RGS7 (Regulator of G protein signaling 7) in Macaca fascicularis

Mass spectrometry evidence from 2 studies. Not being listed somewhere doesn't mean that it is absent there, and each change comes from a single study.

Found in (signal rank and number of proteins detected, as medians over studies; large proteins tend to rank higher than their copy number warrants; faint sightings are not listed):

  cerebral cortex — no. 670 of 5300 (1 study)
  spinal cord — no. 1500 of 5200 (1 study)

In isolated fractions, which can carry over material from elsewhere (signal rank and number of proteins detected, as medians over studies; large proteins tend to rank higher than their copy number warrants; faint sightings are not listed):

  cerebral cortex, synaptosomes — no. 1000 of 7900 (1 study)